**PHF5A Uncharacterized protein, Gallus gallus**

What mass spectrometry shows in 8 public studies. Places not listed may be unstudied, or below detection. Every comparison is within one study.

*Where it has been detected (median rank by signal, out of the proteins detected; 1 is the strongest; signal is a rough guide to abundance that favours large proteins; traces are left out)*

- chondrogenic micromass culture: rank 440 of 5900 (1 study)
- bursa of Fabricius (Gallus gallus with Reticuloendotheliosis virus): rank 1100 of 5600 (1 study)
- brain: rank 1400 of 6300 (1 study)
- DT40 cells: rank 1600 of 5100 (2 studies, 1200 to 2000)
- midbrain: rank 2000 of 5800 (1 study)
- liver: rank 2300 of 5300 (1 study)

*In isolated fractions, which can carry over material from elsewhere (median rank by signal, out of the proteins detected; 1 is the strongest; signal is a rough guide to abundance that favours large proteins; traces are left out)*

- DT40 cells, chromatin: rank 570 of 4200 (1 study)

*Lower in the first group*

- day 15 vs day 1 of chondrogenic culture, in chondrogenic micromass cultures from chicken embryonic limb bud chondroprogenitor cells: 1.8× (n=3)
- day 6 vs day 1 of chondrogenic culture, in chondrogenic micromass cultures from chicken embryonic limb bud chondroprogenitor cells: 1.9× (n=3)

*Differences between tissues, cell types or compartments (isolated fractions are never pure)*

- migrasomes (collagen) vs cell body, in Gallus gallus embryo cells: 2.6× lower (n=3)
- migrasomes (trypsin) vs cell body, in Gallus gallus embryo cells: 2.7× lower (n=2)